# Equus caballus NHP2 non-histone chromosome protein 2-like 1 (S. cerevisiae) (SNU13) [A0A9L0TEK0]

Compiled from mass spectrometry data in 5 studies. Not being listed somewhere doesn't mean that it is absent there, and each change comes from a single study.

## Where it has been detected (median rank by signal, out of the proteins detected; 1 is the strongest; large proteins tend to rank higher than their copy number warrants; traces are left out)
• superficial digital flexor tendon [rank 570 of 4600 (1 study)]
• common digital extensor tendon [rank 630 of 3800 (1 study)]
• deep digital flexor tendon [rank 660 of 3900 (1 study)]
• endometrium [rank 590 of 2000 (1 study)]
• articular cartilage [rank 970 of 3000 (1 study)]
• myofibroblasts [rank 1200 of 3200 (1 study)]
• left atrium [rank 2400 of 4500 (1 study)]
• left ventricle [rank 2500 of 4500 (1 study)]
• right ventricle [rank 2600 of 4600 (1 study)]
• right atrium [rank 2800 of 4800 (1 study)]